Phosphoglycerate kinase (pgk), Zymomonas mobilis [P09404]

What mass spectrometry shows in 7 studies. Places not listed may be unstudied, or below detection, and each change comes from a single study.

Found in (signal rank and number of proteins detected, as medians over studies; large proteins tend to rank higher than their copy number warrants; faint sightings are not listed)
* cultured cells [no. 8 of 1500 (7 studies, 5 to 14)]

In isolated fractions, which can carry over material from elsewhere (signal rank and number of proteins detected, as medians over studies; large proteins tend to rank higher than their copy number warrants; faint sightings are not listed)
* cultured cells, culture medium [no. 12 of 1200 (1 study)]

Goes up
* 100% hydrolysate vs minimal medium, in Zymomonas mobilis ZM4 cultures grown anaerobically: 2x (n=3)

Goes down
* aerobic vs anaerobic growth, rich medium, growth phase, in Zymomonas mobilis ZM4 cells grown in rich medium with glucose: 2x (n=3)
* aerobic vs anaerobic growth, rich medium, stationary phase, in Zymomonas mobilis ZM4 cells grown in rich medium with glucose: 1.8x (n=3)